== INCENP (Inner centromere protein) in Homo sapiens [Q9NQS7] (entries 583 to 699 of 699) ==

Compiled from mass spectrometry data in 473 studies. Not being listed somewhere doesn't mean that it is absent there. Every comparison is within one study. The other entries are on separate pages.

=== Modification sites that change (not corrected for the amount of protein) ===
  S275 phosphorylation (Q9NQS7): ionizing irradiation vs untreated, RNA-Bee lysis, in human U2OS osteosarcoma cells: 3.1-fold lower (n=3)
  S306 phosphorylation (Q9NQS7): 10% serum (10 min) vs untreated, in human cardiac myocytes (HCM) in culture: 2.9-fold lower (n=4)
  S306 phosphorylation (Q9NQS7): orthochromatic stage vs polychromatophilic stage, in FACS-sorted erythroid cells from in vitro differentiation of human CD34+ hematopoietic stem and progenitor cells: 3.4-fold lower (n=4)
  S306 phosphorylation (Q9NQS7): Salmonella infection (30 min) vs uninfected, in human HCT116 cells: 1.7-fold lower (n=3)
  S306 phosphorylation (Q9NQS7): Salmonella infection (2 h) vs uninfected, in human HCT116 cells: 2.3-fold lower (n=3)
  S306 phosphorylation (Q9NQS7): Salmonella infection for 2 h vs 30 min, in human HCT116 cells: 1.5-fold lower (n=3)
  S306 phosphorylation (Q9NQS7): activation for 6 h vs unstimulated, in human Jurkat T cells: 1.8-fold higher (n=3)
  S306 phosphorylation (Q9NQS7): MRTX1257 (24 h) vs DMSO, in human MIA PaCa-2 pancreatic cancer cells: 2.2-fold lower (n=4)
  S306 phosphorylation (Q9NQS7): cisplatin for 24 h vs untreated, V5 control cells, in human OVCAR5 ovarian cancer cells: 2.7-fold higher (n=4)
  S306 phosphorylation (Q9NQS7): cisplatin for 24 h vs untreated, V5-CT45 cells, in human OVCAR5 ovarian cancer cells: 3-fold higher (n=4)
  S306 phosphorylation (Q9NQS7): vvDD-IL2 vaccinia virus infection vs mock, in human PANC-1 pancreatic carcinoma cells: 1.5-fold lower (n=4)
  S306 phosphorylation (Q9NQS7): ZNF217 knockout vs wild type, in human RC-K8 lymphoma cell clones: 2.1-fold lower (n=4)
  S306 phosphorylation (Q9NQS7): 8 days vs 0 min of differentiation, in human pluripotent stem cells differentiating into cerebral organoids: 1.3-fold lower (n=4)
  S312 phosphorylation (Q9NQS7): CT45 siRNA vs control siRNA, carboplatin, in human 59M ovarian cancer cells: 1.8-fold higher (n=4)
  S312 phosphorylation (Q9NQS7): 10% serum (10 min) vs untreated, in human DLD-1 cells: 2.2-fold higher (n=4)
  S312 phosphorylation (Q9NQS7): orthochromatic stage vs polychromatophilic stage, in FACS-sorted erythroid cells from in vitro differentiation of human CD34+ hematopoietic stem and progenitor cells: 3.7-fold lower (n=4)
  S312 phosphorylation (Q9NQS7): MRTX1257 (24 h) vs DMSO, in human NCI-H358 lung cancer cells: 1.6-fold lower (n=4)
  S312 phosphorylation (Q9NQS7): Salmonella infection (2 h) vs uninfected, in human HCT116 cells: 2.2-fold lower (n=3)
  S312 phosphorylation (Q9NQS7): monkeypox virus infection (24 h) vs mock, in human foreskin fibroblast HFF-1 cells: 3.2-fold lower (n=5)
  S312 phosphorylation (Q9NQS7): 10% serum (10 min) vs untreated, in human ML-1 cells: 3.4-fold higher (n=4)
  S312 phosphorylation (Q9NQS7): cisplatin for 24 h vs untreated, V5 control cells, in human OVCAR5 ovarian cancer cells: 4.5-fold higher (n=4)
  S312 phosphorylation (Q9NQS7): cisplatin for 24 h vs untreated, V5-CT45 cells, in human OVCAR5 ovarian cancer cells: 8.9-fold higher (n=4)
  S312 phosphorylation (Q9NQS7): 8 days vs 0 min of differentiation, in human pluripotent stem cells differentiating into cerebral organoids: 1.3-fold lower (n=4)
  S314 phosphorylation (Q9NQS7): CT45 siRNA vs control siRNA, untreated, in human 59M ovarian cancer cells: 1.8-fold higher (n=4)
  S314 phosphorylation (Q9NQS7): activation for 6 h vs unstimulated, in human Jurkat T cells: 3.1-fold higher (n=3)
  S314 phosphorylation (Q9NQS7): cisplatin for 24 h vs untreated, V5 control cells, in human OVCAR5 ovarian cancer cells: 6-fold higher (n=4)
  S314 phosphorylation (Q9NQS7): cisplatin for 24 h vs untreated, V5-CT45 cells, in human OVCAR5 ovarian cancer cells: 16-fold higher (n=4)
  S314 phosphorylation (Q9NQS7): 10 µM ALGERNON (72 h) vs untreated, in human U251 glioblastoma cells: 1.7-fold higher (n=4)
  S421 phosphorylation (Q9NQS7): 10% serum (10 min) vs untreated, in human cardiac myocytes (HCM) in culture: 2.1-fold lower (n=4)
  S421 phosphorylation (Q9NQS7): MRTX1257 (24 h) vs DMSO, in human MIA PaCa-2 pancreatic cancer cells: 1.3-fold lower (n=4)
  S421 phosphorylation (Q9NQS7): 8 days vs 0 min of differentiation, in human pluripotent stem cells differentiating into cerebral organoids: 1.6-fold lower (n=4)
  S446 phosphorylation (Q9NQS7): MRTX1257 (24 h) vs DMSO, in human MIA PaCa-2 pancreatic cancer cells: 1.8-fold lower (n=4)
  S446 phosphorylation (Q9NQS7): vvDD-IL2 vaccinia virus infection vs mock, in human PANC-1 pancreatic carcinoma cells: 1.4-fold lower (n=4)
  S481 phosphorylation (Q9NQS7): 30 min anti-IgM stimulation vs unstimulated, both with DMSO solvent, in human BL-2 Burkitt lymphoma cells: 1.7-fold lower (n=2)
  S481 phosphorylation (Q9NQS7): MRTX1257 (24 h) vs DMSO, in human NCI-H358 lung cancer cells: 1.6-fold lower (n=4)
  S481 phosphorylation (Q9NQS7): MRTX1257 (24 h) vs DMSO, in human MIA PaCa-2 pancreatic cancer cells: 1.8-fold lower (n=4)
  S481 phosphorylation (Q9NQS7): vvDD-IL2 vaccinia virus infection vs mock, in human PANC-1 pancreatic carcinoma cells: 1.6-fold lower (n=4)
  S481 phosphorylation (Q9NQS7): USP7 inhibitor (2 h) vs untreated, in human retinal pigment epithelial cells: 1.7-fold lower (n=3)
  S481 phosphorylation (Q9NQS7): USP7 inhibitor (4 h) vs untreated, in human retinal pigment epithelial cells: 1.6-fold lower (n=2)
  S481 phosphorylation (Q9NQS7): DYRK1B-SFB overexpression (doxycycline, 36 h) vs DYRK1B control line, in human RPE1 epithelial cells: 1.4-fold lower (n=2)
  S481 phosphorylation (Q9NQS7): DYRK1A(WT)-SFB overexpression vs parental, in human RPE-1 retinal pigment epithelial cells: 4.7-fold lower (n=4)
  S481 phosphorylation (Q9NQS7): kinase-dead DYRK1A(K188R)-SFB vs wild-type DYRK1A-SFB overexpression, in human RPE-1 retinal pigment epithelial cells: 4.4-fold higher (n=4)
  S481 phosphorylation (Q9NQS7): 4 days vs 0 min of differentiation, in human pluripotent stem cells differentiating into cerebral organoids: 2-fold lower (n=4)
  S481 phosphorylation (Q9NQS7): 8 days vs 0 min of differentiation, in human pluripotent stem cells differentiating into cerebral organoids: 1.9-fold lower (n=4)
  S72 phosphorylation (Q9NQS7): hypoxia and glucose deprivation vs normoxia and glucose-replete, in human 5637 bladder cancer cells: 2.4-fold lower (n=3)
  S72 phosphorylation (Q9NQS7): HBSS starvation (1 h) vs fed DMEM, in human A549 cells: 1.7-fold lower (n=6)
  S72 phosphorylation (Q9NQS7): 30 min anti-IgM stimulation vs unstimulated, both with DMSO solvent, in human BL-2 Burkitt lymphoma cells: 1.4-fold lower (n=2)
  S72 phosphorylation (Q9NQS7): 10% serum (10 min) vs untreated, in human BT-474 cells: 1.5-fold higher (n=4)
  S72 phosphorylation (Q9NQS7): 10% serum (10 min) vs untreated, in human cardiac myocytes (HCM) in culture: 1.5-fold higher (n=4)
  S72 phosphorylation (Q9NQS7): glucagon vs vehicle, in human hepatocellular carcinoma cells, phosphopeptide-enriched: 2.4-fold higher (n=4)
  S72 phosphorylation (Q9NQS7): 10% serum (10 min) vs untreated, in human HepG2 cells: 35-fold higher (n=4)
  S72 phosphorylation (Q9NQS7): cardiac progenitor cell EVs (30 min) vs PBS, in human HMEC-1 microvascular endothelial cells: 1.5-fold higher (n=3)
  S72 phosphorylation (Q9NQS7): vvDD-IL2 vaccinia virus infection vs mock, in human PANC-1 pancreatic carcinoma cells: 1.4-fold lower (n=4)
  S72 phosphorylation (Q9NQS7): copanlisib plus subasumstat (24 h) vs vehicle control (24 h), in human pancreatic ductal adenocarcinoma cells: 1.6-fold lower (n=3)
  S72 phosphorylation (Q9NQS7): LY2874455 (100 nM) vs FGF1 (100 ng/ml), in human RMS559 rhabdomyosarcoma cells (FGFR4 V550L): 4.3-fold lower (n=3)
  S72 phosphorylation (Q9NQS7): LB-100 (4 µM, 12 h) vs untreated, in human SW-480 colorectal adenocarcinoma cells: 2-fold higher (n=4)
  S798 phosphorylation (Q9NQS7): HBSS starvation (1 h) vs fed DMEM, in human A549 cells: 2.2-fold lower (n=6)
  S798 phosphorylation (Q9NQS7): 10% serum (10 min) vs untreated, in human DLD-1 cells: 3.2-fold lower (n=4)
  S828 phosphorylation (Q9NQS7): DYRK1A(WT)-SFB overexpression vs parental, in human RPE-1 retinal pigment epithelial cells: 2.5-fold lower (n=4)
  S828 phosphorylation (Q9NQS7): kinase-dead DYRK1A(K188R)-SFB vs wild-type DYRK1A-SFB overexpression, in human RPE-1 retinal pigment epithelial cells: 2.3-fold higher (n=4)
  S831 phosphorylation (Q9NQS7): DYRK1A(WT)-SFB overexpression vs parental, in human RPE-1 retinal pigment epithelial cells: 3.3-fold lower (n=4)
  S831 phosphorylation (Q9NQS7): kinase-dead DYRK1A(K188R)-SFB vs wild-type DYRK1A-SFB overexpression, in human RPE-1 retinal pigment epithelial cells: 3.1-fold higher (n=4)
  S894 phosphorylation (Q9NQS7): 10% serum (10 min) vs untreated, in human BT-474 cells: 1.9-fold higher (n=4)
  S894 phosphorylation (Q9NQS7): 10% serum (10 min) vs untreated, in human DLD-1 cells: 2.1-fold higher (n=4)
  S899 phosphorylation (Q9NQS7): HBSS starvation (1 h) vs fed DMEM, in human A549 cells: 1.6-fold lower (n=6)
  S899 phosphorylation (Q9NQS7): 10% serum (10 min) vs untreated, in human HaCaT cells: 1.5-fold lower (n=4)
  S899 phosphorylation (Q9NQS7): DYRK1B-SFB overexpression (doxycycline, 36 h) vs DYRK1B control line, in human RPE1 epithelial cells: 1.8-fold lower (n=2)
  S899 phosphorylation (Q9NQS7): kinase-dead DYRK1A(K188R)-SFB vs wild-type DYRK1A-SFB overexpression, in human RPE-1 retinal pigment epithelial cells: 1.3-fold higher (n=4)
  S91 and/or S94 phosphorylation (Q9NQS7): 10 µM ALGERNON (72 h) vs untreated, in human U251 glioblastoma cells: 1.8-fold higher (n=4)
  S914 phosphorylation (Q9NQS7): 10% serum (10 min) vs untreated, in human BT-474 cells: 26-fold higher (n=4)
  S914 phosphorylation (Q9NQS7): vvDD-IL2 vaccinia virus infection vs mock, in human PANC-1 pancreatic carcinoma cells: 2.1-fold lower (n=4)
  T145 phosphorylation (Q9NQS7): 10% serum (10 min) vs untreated, in human HaCaT cells: 50-fold lower (n=4)
  T145 phosphorylation (Q9NQS7): DYRK1A(WT)-SFB overexpression vs parental, in human RPE-1 retinal pigment epithelial cells: 2.7-fold lower (n=4)
  T145 phosphorylation (Q9NQS7): kinase-dead DYRK1A(K188R)-SFB vs wild-type DYRK1A-SFB overexpression, in human RPE-1 retinal pigment epithelial cells: 2.4-fold higher (n=4)
  T199 phosphorylation (Q9NQS7): 10% serum (10 min) vs untreated, in human cardiac myocytes (HCM) in culture: 24-fold lower (n=4)
  T213 phosphorylation (Q9NQS7): CT45 siRNA vs control siRNA, carboplatin, in human 59M ovarian cancer cells: 2-fold higher (n=4)
  T213 phosphorylation (Q9NQS7): orthochromatic stage vs polychromatophilic stage, in FACS-sorted erythroid cells from in vitro differentiation of human CD34+ hematopoietic stem and progenitor cells: 3.7-fold lower (n=4)
  T213 phosphorylation (Q9NQS7): DYRK1A(WT)-SFB overexpression vs parental, in human RPE-1 retinal pigment epithelial cells: 4-fold lower (n=4)
  T213 phosphorylation (Q9NQS7): kinase-dead DYRK1A(K188R)-SFB vs wild-type DYRK1A-SFB overexpression, in human RPE-1 retinal pigment epithelial cells: 3.5-fold higher (n=4)
  T213 phosphorylation (Q9NQS7): additional 10% serum (10 min) vs untreated, in human SU-DHL-4 cells: 56-fold lower (n=4)
  T213 phosphorylation (Q9NQS7): 10 µM ALGERNON (72 h) vs untreated, in human U251 glioblastoma cells: 1.8-fold higher (n=4)
  T219 phosphorylation (Q9NQS7): 30 min anti-IgM stimulation vs unstimulated, both with DMSO solvent, in human BL-2 Burkitt lymphoma cells: 1.3-fold lower (n=2)
  T219 phosphorylation (Q9NQS7): MRTX1257 (24 h) vs DMSO, in human MIA PaCa-2 pancreatic cancer cells: 1.7-fold lower (n=4)
  T219 phosphorylation (Q9NQS7): cisplatin for 24 h vs untreated, V5 control cells, in human OVCAR5 ovarian cancer cells: 3.2-fold higher (n=4)
  T239 phosphorylation (Q9NQS7): 10% serum (10 min) vs untreated, in human HaCaT cells: 1.6-fold lower (n=4)
  T239 phosphorylation (Q9NQS7): doxycycline-induced KRAS G12D vs vehicle, in human iPSC-derived alveolar epithelial type 2 cells carrying doxycycline-inducible KRAS G12D: 1.3-fold lower (n=4)
  T239 phosphorylation (Q9NQS7): MRTX1257 (24 h) vs DMSO, in human MIA PaCa-2 pancreatic cancer cells: 1.6-fold lower (n=4)
  T239 phosphorylation (Q9NQS7): 10% serum (10 min) vs untreated, in human ML-1 cells: 2.1-fold lower (n=4)
  T239 phosphorylation (Q9NQS7): DYRK1A(WT)-SFB overexpression vs parental, in human RPE-1 retinal pigment epithelial cells: 3.5-fold lower (n=4)
  T239 phosphorylation (Q9NQS7): kinase-dead DYRK1A(K188R)-SFB vs wild-type DYRK1A-SFB overexpression, in human RPE-1 retinal pigment epithelial cells: 3.9-fold higher (n=4)
  T239 phosphorylation (Q9NQS7): 8 days vs 0 min of differentiation, in human pluripotent stem cells differentiating into cerebral organoids: 1.4-fold lower (n=4)
  T239 phosphorylation (Q9NQS7): 10 µM ALGERNON (72 h) vs untreated, in human U251 glioblastoma cells: 1.8-fold higher (n=4)
  T292 phosphorylation (Q9NQS7): HBSS starvation (1 h) vs fed DMEM, in human A549 cells: 2.1-fold lower (n=6)
  T292 phosphorylation (Q9NQS7): 30 min anti-IgM stimulation vs unstimulated, both with DMSO solvent, in human BL-2 Burkitt lymphoma cells: 1.9-fold lower (n=2)
  T292 phosphorylation (Q9NQS7): 10% serum (10 min) vs untreated, in human cardiac myocytes (HCM) in culture: 17-fold lower (n=4)
  T292 phosphorylation (Q9NQS7): Salmonella infection (30 min) vs uninfected, in human HCT116 cells: 2.8-fold lower (n=3)
  T292 phosphorylation (Q9NQS7): Salmonella infection (2 h) vs uninfected, in human HCT116 cells: 4.1-fold lower (n=3)
  T292 phosphorylation (Q9NQS7): activation for 18 h vs unstimulated, in human Jurkat T cells: 1.7-fold higher (n=3)
  T292 phosphorylation (Q9NQS7): MRTX1257 (24 h) vs DMSO, in human MIA PaCa-2 pancreatic cancer cells: 1.4-fold lower (n=4)
  T292 phosphorylation (Q9NQS7): DYRK1B-SFB overexpression (doxycycline, 36 h) vs DYRK1B control line, in human RPE1 epithelial cells: 5.9-fold lower (n=2)
  T292 phosphorylation (Q9NQS7): 8 days vs 0 min of differentiation, in human pluripotent stem cells differentiating into cerebral organoids: 1.4-fold lower (n=4)
  T292 phosphorylation (Q9NQS7): MRTX1257 (72 h) vs DMSO, in human SW837 colorectal cancer cells: 1.4-fold lower (n=4)
  T424 phosphorylation (Q9NQS7): HBSS starvation (1 h) vs fed DMEM, in human A549 cells: 2.4-fold lower (n=6)
  T424 phosphorylation (Q9NQS7): orthochromatic stage vs polychromatophilic stage, in FACS-sorted erythroid cells from in vitro differentiation of human CD34+ hematopoietic stem and progenitor cells: 2.6-fold lower (n=4)
  T424 phosphorylation (Q9NQS7): cisplatin for 24 h vs untreated, V5 control cells, in human OVCAR5 ovarian cancer cells: 1.8-fold higher (n=4)
  T424 phosphorylation (Q9NQS7): cisplatin for 24 h vs untreated, V5-CT45 cells, in human OVCAR5 ovarian cancer cells: 2.7-fold higher (n=4)
  T424 phosphorylation (Q9NQS7): vvDD-IL2 vaccinia virus infection vs mock, in human PANC-1 pancreatic carcinoma cells: 1.7-fold lower (n=4)
  T424 phosphorylation (Q9NQS7): DYRK1A(WT)-SFB overexpression vs parental, in human RPE-1 retinal pigment epithelial cells: 2-fold lower (n=4)
  T424 phosphorylation (Q9NQS7): kinase-dead DYRK1A(K188R)-SFB vs wild-type DYRK1A-SFB overexpression, in human RPE-1 retinal pigment epithelial cells: 2.9-fold higher (n=4)
  T478 phosphorylation (Q9NQS7): 30 min anti-IgM stimulation vs unstimulated, both with DMSO solvent, in human BL-2 Burkitt lymphoma cells: 1.4-fold lower (n=2)
  T478 phosphorylation (Q9NQS7): vvDD-IL2 vaccinia virus infection vs mock, in human PANC-1 pancreatic carcinoma cells: 1.6-fold lower (n=4)
  T478 phosphorylation (Q9NQS7): LB-100 (4 µM, 12 h) vs untreated, in human SW-480 colorectal adenocarcinoma cells: 2.7-fold higher (n=4)
  T524 phosphorylation (Q9NQS7): vvDD-IL2 vaccinia virus infection vs mock, in human PANC-1 pancreatic carcinoma cells: 1.9-fold lower (n=4)
  T59 phosphorylation (Q9NQS7): LB-100 (4 µM, 12 h) vs untreated, in human SW-480 colorectal adenocarcinoma cells: 4.1-fold higher (n=4)
  T807 phosphorylation (Q9NQS7): 10% serum (10 min) vs untreated, in human BT-474 cells: 15-fold lower (n=4)
  T807 phosphorylation (Q9NQS7): cisplatin for 24 h vs untreated, V5 control cells, in human OVCAR5 ovarian cancer cells: 2.3-fold higher (n=4)
  Y913 phosphorylation (Q9NQS7): 10% serum (10 min) vs untreated, in human DLD-1 cells: 2.7-fold lower (n=4)